Title: ARFGEF1 (SEC7 domain-containing protein) in Gallus gallus [A0A1D5P6U6]

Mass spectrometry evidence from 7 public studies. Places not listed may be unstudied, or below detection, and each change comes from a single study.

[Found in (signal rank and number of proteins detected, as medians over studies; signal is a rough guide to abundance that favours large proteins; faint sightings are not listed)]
  bursa of Fabricius (Gallus gallus with Reticuloendotheliosis virus) — rank 670 of 5600 (1 study)
  DT40 cells — rank 2300 of 5100 (2 studies, 2000 to 2700)
  brain — rank 3000 of 6300 (1 study)
  chondrogenic micromass culture — rank 3500 of 5900 (1 study)
  midbrain — rank 3400 of 5800 (1 study)

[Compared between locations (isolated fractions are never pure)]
  migrasomes (collagen) vs cell body — Gallus gallus embryo cells — 1.5× lower (n=3)
  migrasomes (trypsin) vs cell body — Gallus gallus embryo cells — 1.8× lower (n=2)